GA-binding protein alpha chain (Gabpa) in Mus musculus

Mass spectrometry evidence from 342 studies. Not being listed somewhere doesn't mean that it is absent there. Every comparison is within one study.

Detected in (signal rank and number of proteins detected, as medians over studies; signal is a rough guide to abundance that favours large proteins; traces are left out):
- spleen B cells; no. 880 of 5900 (2 studies, 820 to 950)
- B cells; no. 1000 of 6000 (3 studies, 970 to 1500)
- bone marrow pro/pre-B cells; no. 840 of 4200 (1 study)
- spinal cord macrophages; no. 1400 of 8400 (1 study)
- marginal zone B cells; no. 1100 of 4900 (1 study)
- splenic marginal zone B cells; no. 1100 of 4900 (1 study)
- femur; no. 1300 of 6200 (1 study)
- thymus; no. 1500 of 7800 (3 studies, 780 to 1900)
- forearm bone; no. 1400 of 6400 (1 study)
- lung tumor; no. 1200 of 4400 (1 study)
- preMegE bone marrow progenitors; no. 1200 of 4200 (1 study)
- microglia; no. 1400 of 6300 (7 studies, 1000 to 2400)
- blood progenitor cells; no. 1700 of 8300 (1 study)
- inhibitory forebrain neurons; no. 1200 of 3800 (1 study)
- intestinal epithelial cells; no. 1600 of 7300 (1 study)
- CD4+ T cells; no. 1500 of 6100 (9 studies, middle half 1200 to 2000)
- activated B cells; no. 1700 of 7800 (2 studies, 1600 to 1800)
- embryo head; no. 1700 of 7400 (1 study)
- pelvis; no. 1500 of 6100 (1 study)
- pluripotent stem cells; no. 1700 of 7000 (1 study)
- spermatocytes; no. 1700 of 7000 (1 study)
- spleen T cells; no. 1200 of 3300 (1 study)
- activated CD4+ T cells; no. 1400 of 4600 (2 studies, 1300 to 1500)
- natural killer cells; no. 1400 of 4600 (2 studies, 1100 to 1700)
- pre-B cells; no. 1200 of 3000 (2 studies, 850 to 1500)
- preCFU-E bone marrow progenitors; no. 1400 of 4400 (1 study)
- lymph node T cells; no. 1800 of 7000 (1 study)
- neural retina; no. 1700 of 6200 (2 studies, 1500 to 1900)
- rod photoreceptors; no. 710 of 1100 (1 study)
- neural stem cells; no. 1700 of 6000 (2 studies, 1700 to 1800)
- induced regulatory T cells; no. 1400 of 3800 (1 study)
- embryonic stem cells; no. 1600 of 5000 (24 studies, middle half 1400 to 1800)
- BV-2 cells; no. 1800 of 6100 (4 studies, 1300 to 2800)
- AML cells; no. 1700 of 5600 (1 study)
- T cells; no. 1800 of 6100 (3 studies, 1400 to 1800)
- glomerular endothelial cells; no. 1400 of 4000 (1 study)
- gastruloids; no. 1600 of 5000 (1 study)
- bone marrow neutrophils; no. 1400 of 4000 (3 studies, 1300 to 2500)
- retinal progenitor cells; no. 1600 of 4700 (1 study)
- bone marrow inflammatory monocytes; no. 1900 of 6700 (1 study)
- naive CD8+ T cells; no. 1600 of 4700 (2 studies, 1100 to 2100)
- CD8+ T cells; no. 1900 of 6700 (12 studies, middle half 1800 to 2100)
- hematopoietic progenitor cells; no. 1900 of 6600 (1 study)
- cytotoxic T cells; no. 1900 of 6600 (5 studies, 1600 to 2000)
- anterior presomitic mesoderm; no. 2100 of 7500 (1 study)
- T-cell blasts; no. 1500 of 4100 (1 study)
- MH22a cells; no. 1900 of 6300 (1 study)
- lung adenocarcinoma cells; no. 1800 of 5500 (1 study)
- neocortex; no. 1800 of 5100 (1 study)
- somites; no. 2200 of 7500 (1 study)
- E0771 cells; no. 2000 of 6000 (1 study)
- lineage-negative bone marrow cells; no. 1600 of 4000 (1 study)
- spinal cord neural stem cells; no. 1900 of 5400 (1 study)
- forebrain; no. 2300 of 7600 (1 study)
- posterior presomitic mesoderm; no. 2300 of 7400 (1 study)
- blood myeloid cells; no. 2000 of 6000 (1 study)
- Ba/F3 cells; no. 1900 of 5300 (2 studies)
- peritoneal macrophages; no. 2200 of 6800 (1 study)
- spermatogonia; no. 2100 of 5900 (2 studies, 1900 to 2200)
- ovary; no. 2200 of 6900 (2 studies, 1900 to 2500)
- B16-F10 cells; no. 2300 of 7400 (1 study)
- MutuDC cells; no. 2200 of 6400 (1 study)
- leukemia stem cells; no. 2100 of 6100 (2 studies, 2000 to 2200)
- calvaria; no. 1900 of 4600 (1 study)
- primary myoblasts; no. 2100 of 6000 (1 study)
- bone marrow monocytes; no. 1800 of 4100 (1 study)
- head; no. 2100 of 5800 (1 study)
- lung neutrophils; no. 1800 of 4000 (2 studies, 1600 to 1900)
- kidney glomerulus; no. 2600 of 8800 (1 study)
- mesangial cells; no. 1700 of 3500 (1 study)
- brain endothelial cells; no. 2100 of 5500 (3 studies, 2100 to 3000)
- peritoneal mast cells; no. 1900 of 4700 (1 study)
- pancreatic epithelial cells; no. 2100 of 5400 (1 study)
- C2C12 cells; no. 2500 of 7200 (1 study)
- bEnd.3 cells; no. 2100 of 5300 (2 studies, 1800 to 2500)
- IMG microglial cells; no. 2600 of 7700 (2 studies, 2400 to 2700)
- bone marrow; no. 2600 of 7600 (2 studies, 2500 to 2600)
- peritoneal exudate cells; no. 2000 of 4700 (1 study)
- spleen; no. 2400 of 6600 (11 studies, middle half 2000 to 2800)
- naive CD4+ T cells; no. 1800 of 3800 (3 studies, 1500 to 2300)
- CLU177 cells; no. 1900 of 4100 (1 study)
- Th17 cells; no. 2000 of 4600 (2 studies, 1900 to 2200)
- liver endothelial cells; no. 1900 of 4100 (1 study)
- lung; no. 2400 of 6300 (11 studies, middle half 2000 to 3600)
- peripheral nerve; no. 1700 of 2900 (1 study)
- ML-1 cells; no. 2600 of 7000 (1 study)
- activated splenocytes; no. 2200 of 5000 (1 study)
- mast cells; no. 2500 of 6600 (1 study)
- muscle stem cells; no. 2400 of 5900 (2 studies, 1400 to 3300)
- blood basophils; no. 1900 of 3700 (1 study)
- retina; no. 2100 of 4600 (8 studies, middle half 2000 to 2400)
- N9 microglia; no. 2500 of 6300 (1 study)
- liver sinusoidal endothelial cells; no. 2600 of 6500 (1 study)
- mammary tumor cells; no. 1700 of 2700 (1 study)
- cortical thymic epithelial cells; no. 1700 of 2900 (1 study)
- spinal cord stem cell cultures; no. 2800 of 7700 (1 study)
- LLC cells; no. 2400 of 5500 (1 study)
- glomeruli; no. 3200 of 9700 (1 study)
- splenic red pulp macrophages; no. 2600 of 6400 (1 study)
- activated T cells; no. 1600 of 2300 (1 study)
- NSC-34 cells; no. 2600 of 6300 (1 study)
- Hoxb8 progenitor cells; no. 2300 of 4800 (1 study)
- Pfa1 cells; no. 2100 of 4100 (1 study)
- CGR8 cells; no. 2600 of 6000 (1 study)
- neuroblastoma tumor; no. 3100 of 8200 (2 studies, 2800 to 3400)
- paw skin; no. 2800 of 6900 (2 studies, 2600 to 3000)
- colon epithelial cells; no. 2800 of 6800 (3 studies, 2700 to 3300)
- RAW264.7 cells; no. 2500 of 5300 (3 studies, 2000 to 3200)
- cultured microglia; no. 2900 of 7000 (1 study)
- embryonic cerebral cortex; no. 2700 of 6200 (2 studies, 2500 to 2900)
- forebrain excitatory neurons; no. 2400 of 4700 (1 study)
- embryonic fibroblasts; no. 2800 of 6400 (18 studies, middle half 2400 to 3400)
- cortical GFP-negative cells; no. 2400 of 4700 (1 study)
- Hoxb8-FL cells; no. 1800 of 2600 (1 study)
- testis; no. 3200 of 8400 (3 studies, 2000 to 5100)
- round spermatids; no. 2800 of 6100 (2 studies, 2600 to 3000)
- embryo; no. 2700 of 5700 (1 study)
- glomerulus; no. 2800 of 6100 (3 studies, 2600 to 3300)
- immortalized macrophages; no. 2500 of 4900 (1 study)
- GT1-7 cells; no. 2200 of 3700 (1 study)
- NIH-3T3 cells; no. 2800 of 5800 (4 studies, 2300 to 3000)
- Th2 cells; no. 3100 of 7200 (2 studies, 2500 to 3800)
- MIN6 cells; no. 2000 of 3000 (1 study)
- tenocytes; no. 2900 of 6200 (1 study)
- intestine; no. 3300 of 7800 (2 studies, 2600 to 4000)
- hepatoma cells; no. 3500 of 8600 (1 study)
- Hoxb8-derived neutrophils; no. 2300 of 3900 (1 study)
- γδT17 cells; no. 3000 of 6100 (1 study)
- morula; no. 2500 of 4300 (2 studies, 1300 to 3700)
- mIMCD3 cells; no. 2800 of 5400 (1 study)
- nucleus pulposus; no. 2500 of 4300 (1 study)
- epididymal white adipose tissue; no. 3000 of 5900 (2 studies, 2800 to 3200)
- immortalized bone marrow-derived macrophages; no. 2800 of 5100 (3 studies, 2800 to 3400)
- cortical neurons; no. 3100 of 6200 (2 studies, 2400 to 3900)
- iKras PDAC cells; no. 2900 of 5100 (1 study)
- Hepa 1-6 cells; no. 3200 of 6100 (2 studies, 3000 to 3400)
- MEF cells; no. 2900 of 5100 (1 study)
- Neuro-2a cells; no. 3500 of 7200 (2 studies, 3400 to 3500)
- astrocytes; no. 3400 of 6800 (2 studies, 2900 to 3800)
- AML12 cells; no. 2600 of 4100 (3 studies, 1900 to 3000)
- forepaw; no. 2400 of 3500 (1 study)
- blastocyst; no. 2700 of 4400 (3 studies, 1600 to 3100)
- macrophages; no. 3000 of 5500 (2 studies, 2500 to 3600)
- pancreatic cancer organoids; no. 2900 of 5100 (1 study)
- colon; no. 3900 of 8800 (3 studies, 2900 to 4200)
- colon epithelium (Mus musculus with Citrobacter rodentium); no. 3300 of 6300 (1 study)
- podocytes; no. 3100 of 5500 (2 studies, 2200 to 3900)
- fibroblasts; no. 3700 of 7900 (1 study)
- cerebellum; no. 3400 of 6600 (5 studies, 1700 to 4200)
- stomach; no. 3700 of 7700 (3 studies, 3000 to 3800)
- pericytes; no. 3000 of 5000 (1 study)
- heart left ventricle; no. 3000 of 5100 (1 study)
- kidney; no. 3500 of 6700 (8 studies, middle half 3000 to 4400)
- cancer-associated fibroblasts; no. 3200 of 5500 (1 study)
- skin fibroblasts; no. 3200 of 5400 (1 study)
- pancreatic islets; no. 4000 of 8500 (2 studies, 2800 to 5200)
- heart; no. 3400 of 6000 (2 studies, 3000 to 3900)
- bone marrow-derived macrophages; no. 3500 of 6300 (6 studies, 2300 to 4300)
- colon (Mus musculus with Citrobacter rodentium); no. 3100 of 4700 (1 study)
- small cell lung cancer cells; no. 3400 of 5700 (1 study)
- B16 cells; no. 3400 of 5600 (1 study)
- large intestine; no. 3900 of 7300 (1 study)
- cortical astrocytes; no. 3700 of 6500 (1 study)
- pancreas; no. 3900 of 7400 (2 studies, 3700 to 4200)
- cardiac outflow tract; no. 3600 of 6200 (1 study)
- pancreatic cancer cells; no. 3900 of 7100 (1 study)
- lung fibroblasts; no. 3900 of 7100 (1 study)
- diaphragm; no. 3700 of 6100 (1 study)
- preosteoclasts; no. 3500 of 5600 (1 study)
- LM3 cells; no. 3600 of 5800 (1 study)
- small intestine; no. 3900 of 6900 (1 study)
- gonadal adipose tissue; no. 3800 of 6400 (1 study)
- skeletal muscle; no. 4200 of 7500 (2 studies, 3500 to 4800)
- gonadal white adipocytes; no. 4200 of 7600 (1 study)
- liver; no. 4000 of 6800 (21 studies, middle half 3200 to 4300)
- J774A.1 cells; no. 3700 of 5900 (1 study)
- kidney tubules; no. 3800 of 6100 (2 studies, 3700 to 3800)
- dorsal root ganglion; no. 4400 of 7900 (3 studies, 3100 to 4900)
- thoracic aorta; no. 4500 of 7900 (1 study)
- subcutaneous adipose tissue; no. 4700 of 8700 (1 study)
- visceral adipose tissue; no. 4800 of 8700 (1 study)
- hepatocytes; no. 4400 of 7100 (2 studies, 4200 to 4500)
- sciatic nerve; no. 4400 of 7000 (3 studies, 2900 to 4500)
- ileum; no. 4100 of 6100 (1 study)
- distal colon; no. 4100 of 6000 (1 study)
- brown adipose tissue; no. 4200 of 6100 (3 studies, 1700 to 4800)
- brain; no. 4900 of 7800 (5 studies, 3600 to 6800)
- striatum; no. 5800 of 8800 (1 study)
- primary neurons; no. 6300 of 9200 (1 study)

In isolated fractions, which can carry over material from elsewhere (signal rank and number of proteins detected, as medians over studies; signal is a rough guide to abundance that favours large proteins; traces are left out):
- bone marrow, cytoplasm; no. 1200 of 7300 (1 study)
- embryonic stem cells, nuclear extract; no. 970 of 3800 (1 study)
- bone marrow neutrophils, neutrophil extracellular traps; no. 1200 of 4600 (1 study)
- embryonic stem cells, chromatin; no. 1500 of 7900 (1 study)
- embryonic stem cells, nucleus; no. 1300 of 4900 (2 studies, 780 to 1800)
- brain microvessels, microvascular fragments; no. 1900 of 9100 (1 study)
- C2C12 cells, cytoplasm; no. 2000 of 6900 (1 study)

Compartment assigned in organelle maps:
- nucleus; liver
- nuclear chromatin; E14TG2a cells
- chromatin; E14TG2a cells

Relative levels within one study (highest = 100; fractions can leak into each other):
- glomerular endothelial cells 100, mesangial cells 73, podocytes 35
- kidney 100, liver 65, brain 52
- thymus 100, spleen 72, lung 8
- microglia 100, BV-2 cells 17, cultured microglia 13
- spleen 100, bone marrow 90, stomach 71, large intestine 50, down to lung 25
- paw skin 100, sciatic nerve 41, dorsal root ganglion 38, dorsal spinal cord 15

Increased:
- blastocysts from C57BL/6J female x PWK/PhJ male mice, cultured in vitro from 8-cell embryos vs full-grown oocytes of C57BL/6J female mice | blastocyst vs full-grown oocyte | quantified only in Blastocyst (n=2)
- decellularized extracellular matrix of colon from mice | DSS colitis day 10 vs healthy | 2.1x (n=5)
- mouse oocytes and preimplantation embryos | late 2-cell embryo vs late 1-cell embryo | quantified only in late 2-cell (n=3)
- mouse NIH-3T3 fibroblasts | valinomycin vs vehicle | quantified only in Valinomycin (n=3)
- primary hepatocytes isolated from liver of adult male C57BL/6NTac mice and 2D-cultured vs liver of adult male C57BL/6NTac mice | 24 h 2D culture of primary hepatocytes vs whole liver | 1.9x (n=8)
- testes of adult mice | Mov10l1 conditional knockout vs littermate control | 1.8x (n=5)

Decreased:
- B cells purified from lymph nodes of adult C57BL/6 mice | anti-CD40 + IL-4 (40 h) vs naive | 1.5x (n=3)
- B cells purified from lymph nodes of adult C57BL/6 mice | anti-IgM + IL-4 (40 h) vs naive | 1.6x (n=3)
- brain of C57BL/6J mice | 4 weeks vs 1 week of age | 1.7x (n=9)
- primary CD4+ T cells from mice transduced with an empty vector | CD3/CD28 activation for 48 h vs non-stimulated, empty vector | 1.7x (n=4)
- mouse embryonic fibroblasts and early iPSC colonies during reprogramming with Yamanaka factors | CYLD-deficient vs wild-type, day 3 of reprogramming | 1.7x (n=3)
- immortalized bone-marrow-derived macrophages from mice | Pam3CSK4 priming then transfected Kdo2-lipid A vs untreated | 2.1x (n=3)
- kidney of C57BL/6J mice | 4 weeks vs 1 week of age | 1.8x (n=10)
- macrophages differentiated in culture from mouse Hoxb8 progenitors with M-CSF | LPS (100 ng/ml, 24 h) vs untrained | 1.6x (n=4)
- macrophages differentiated in culture from mouse Hoxb8 progenitors with M-CSF | poly(I:C) (10 µg/ml, 24 h) vs untrained | 1.7x (n=4)
- cultured primary mouse mast cells | IgE and IL-4 vs untreated | 1.6x (n=4)
- cultured primary mouse mast cells | IL-4 and IL-33 vs untreated | 1.8x (n=4)
- cultured primary mouse mast cells | IgE, IL-4 and IL-33 vs untreated | 1.8x (n=4)
- oocytes isolated from mouse ovaries | postnatal day 15 vs day 10 | 6.3x (n=6)
- flow-sorted splenic CD4+ T cells from Plasmodium chabaudi-infected mice at day 6 of infection | activated (CD11a-positive) vs control (CD11a-negative) CD4+ T cells, in wild-type mice | 1.7x (n=3)
- subcutaneous white adipose tissue of male C57BL/6J mice | cold (5 °C) vs thermoneutral (30 °C), 3 weeks | 1.5x (n=5)

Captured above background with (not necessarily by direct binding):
- anti-HA pull-downs from mouse B3 pre-B cells | HA-IKZF1 wild-type pull-down vs control cells pull-down | quantified only in IKZF1 wild type (n=3)
- streptavidin pull-downs from mouse embryonic stem cells stably expressing BirA* fusion proteins | BirA*-LSD1 pull-down vs BirA*-NLS, retinoic acid for 24 h | 2.2x (n=4)
- anti-HA pull-downs from mouse embryonic stem cells with degradable HA-tagged GABPA | HA-GABPA pull-down with GABPA present (DMSO) vs after dTAG-induced GABPA degradation | 120x (n=3)

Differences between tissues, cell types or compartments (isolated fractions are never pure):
- Mus musculus | cerebellum vs frontal cortex | 2.3x higher (n=8)
- Mus musculus | kidney vs brain | 1.9x higher (n=2)
- Mus musculus | kidney vs brain | 1.5x higher (n=2)
- Mus musculus | liver vs brain | 1.4x higher (n=2)
- Mus musculus nuclear extract | lung vs liver, ZT7 | 1.5x higher (n=3)
- Mus musculus nuclear extract | lung vs liver, ZT10 | 1.8x higher (n=3)
- Mus musculus | podocytes vs endothelial cells | 2.9x lower (n=5)
- Mus musculus | outer nuclear layer vs photoreceptor segments, in control mice | 14x higher (n=6)
- Mus musculus T-cell blasts | exosomes vs parental cell lysate | 170x lower (n=3)
- Mus musculus T-cell blasts | TIS vs parental cell lysate | quantified only in CD8 T cells (n=3)
- Mus musculus T-cell blasts | exosomes vs parental cell lysate | 3.5x lower (n=3)

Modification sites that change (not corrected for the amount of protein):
- S299 phosphorylation (Q00422): Erk1-knockout, Erk2-null mouse embryonic stem cells expressing analogue-sensitive Erk2 Q103A and inducible cRAF-ErT2 | 4OHT induction of cRAF-ErT2 (2 h) vs non-induced, both with DMSO | 1.7x higher (n=3)
- S299 phosphorylation (Q00422): Erk1-knockout, Erk2-null mouse embryonic stem cells expressing analogue-sensitive Erk2 Q103A and inducible cRAF-ErT2 | 1-NM-PP1 vs DMSO pretreatment, both with 4OHT induction | 2.5x lower (n=3)
- S299 and/or S303 phosphorylation (Q00422): quiescent primary lung fibroblasts from mice, grown to confluence in culture | 32 °C vs 37 °C, both in 350 mOsm/l medium | 2.3x lower (n=2)
- S303 phosphorylation (Q00422): Erk1-knockout, Erk2-null mouse embryonic stem cells expressing analogue-sensitive Erk2 Q103A and inducible cRAF-ErT2 | 4OHT induction of cRAF-ErT2 (2 h) vs non-induced, both with DMSO | 1.7x higher (n=3)
- S303 phosphorylation (Q00422): Erk1-knockout, Erk2-null mouse embryonic stem cells expressing analogue-sensitive Erk2 Q103A and inducible cRAF-ErT2 | 1-NM-PP1 vs DMSO pretreatment, both with 4OHT induction | 2.7x lower (n=3)
- S303 phosphorylation (Q00422): left ventricle tissue of adult mice | enalapril and metoprolol vs saline, in sham-operated mice | 3.7x lower (n=6)
- S303 phosphorylation (Q00422): hippocampus of adult male C57BL/6N mice | pilocarpine-induced status epilepticus vs mock treatment, both 4 h after, diazepam given to both | 2.3x higher (n=4)